# TGGT1_258870A – Transmembrane protein in Toxoplasma gondii

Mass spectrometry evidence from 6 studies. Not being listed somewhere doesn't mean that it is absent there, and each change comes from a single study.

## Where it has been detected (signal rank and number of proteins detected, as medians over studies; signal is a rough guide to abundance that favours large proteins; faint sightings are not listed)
- cultured cells  #200 of 2600 (1 study)
- tachyzoites  #420 of 4400 (3 studies, 330 to 580)

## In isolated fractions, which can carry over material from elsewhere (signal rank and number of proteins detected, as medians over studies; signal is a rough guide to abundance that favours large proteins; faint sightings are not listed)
- tachyzoites, secreted proteins  #100 of 610 (1 study)

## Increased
- Toxoplasma gondii infection vs uninfected [cultured human cells]: 3.7× (n=6)
- iron depletion (deferoxamine) vs control [Toxoplasma gondii GT1 tachyzoites purified from infected human foreskin fibroblast cultures]: 1.8× (n=3)